# Daphnia magna APZ42_024849 (Peptidylprolyl isomerase) [A0A164TML5]

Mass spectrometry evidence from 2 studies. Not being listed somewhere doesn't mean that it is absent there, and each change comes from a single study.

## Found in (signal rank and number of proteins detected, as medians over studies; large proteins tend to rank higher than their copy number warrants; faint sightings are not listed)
- whole body — rank 180 of 4400 (1 study)
- whole organism — rank 190 of 2300 (1 study)
- gut — rank 330 of 5000 (1 study)